Title: Canis lupus DNASE2 – Deoxyribonuclease II [J9JHU4]

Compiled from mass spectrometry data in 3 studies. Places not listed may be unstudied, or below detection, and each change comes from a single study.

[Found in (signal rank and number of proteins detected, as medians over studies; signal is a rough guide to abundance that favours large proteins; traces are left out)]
• cerebrospinal fluid; no. 360 of 1000 (1 study)
• mammary tumor; no. 1100 of 2000 (1 study)
• endothelial colony-forming cells; no. 2700 of 7200 (1 study)

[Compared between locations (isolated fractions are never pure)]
• SEC fraction 3 (EV-enriched) vs intact CSF — pooled cerebrospinal fluid from dogs — 5.5-fold lower (n=3)